## orn – Oligoribonuclease in Pseudomonas aeruginosa [P57665]

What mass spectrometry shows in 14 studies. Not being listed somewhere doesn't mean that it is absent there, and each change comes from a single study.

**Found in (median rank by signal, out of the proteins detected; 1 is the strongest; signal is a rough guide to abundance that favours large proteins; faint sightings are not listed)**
  pellicle biofilm  no. 650 of 1800 (1 study)
  cultured cells (Pseudomonas aeruginosa with Pseudomonas phage phiKZ)  no. 1200 of 3300 (1 study)
  cultured cells  no. 1100 of 2800 (14 studies, middle half 920 to 1400)
  intracellular in epithelial cells (Pseudomonas aeruginosa with Homo sapiens)  no. 3000 of 4200 (1 study)

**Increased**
  hydrogen peroxide (2 h) vs untreated 2 h control, in Pseudomonas aeruginosa clinical isolate LESB58 grown in cation-adjusted Mueller-Hinton broth: 2.1-fold (n=4)

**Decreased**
  carbenicillin (4 h) vs untreated 4 h control, in Pseudomonas aeruginosa clinical isolate LESB58 grown in cation-adjusted Mueller-Hinton broth: 2.3-fold (n=4)